# COQ5, 2-methoxy-6-polyprenyl-1,4-benzoquinol methylase, mitochondrial, Sus scrofa [F1RJK0]

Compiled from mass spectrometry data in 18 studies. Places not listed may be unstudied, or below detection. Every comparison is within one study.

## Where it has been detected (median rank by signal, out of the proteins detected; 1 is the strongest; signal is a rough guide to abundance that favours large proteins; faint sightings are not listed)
right ventricle — #700 of 5000 (1 study)
left ventricle — #710 of 5000 (1 study)
left atrium — #800 of 5200 (1 study)
right atrium — #960 of 5200 (1 study)
heart — #810 of 2400 (1 study)
heart left ventricle — #860 of 2400 (2 studies, 680 to 1000)
kidney — #1000 of 3300 (1 study)
skeletal muscle — #1000 of 3000 (1 study)
heart — #770 of 1400 (1 study)
anterior pituitary cells — #1800 of 6400 (1 study)
longissimus dorsi muscle — #1600 of 5100 (1 study)
granulosa cells — #1500 of 3700 (2 studies, 1000 to 2100)
liver — #2600 of 5600 (1 study)
pancreatic ductal organoids — #3100 of 8300 (1 study)
cecum — #2400 of 3500 (1 study)
caudate nucleus — #3000 of 5100 (1 study)
cerebral cortex — #2800 of 4600 (1 study)
pancreas — #3500 of 6500 (2 studies, 2900 to 4000)
lung — #3100 of 4600 (1 study)

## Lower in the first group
6 months vs 0 months old, small-body Lijiang pigs [longissimus dorsi muscle of small-body Lijiang pigs]: 1.6× (n=3)
Duchenne muscular dystrophy model (DMD exon 52 deletion) vs wild type [skeletal muscle (tibialis cranialis) of 3.5-month-old pigs]: 1.8× (n=3)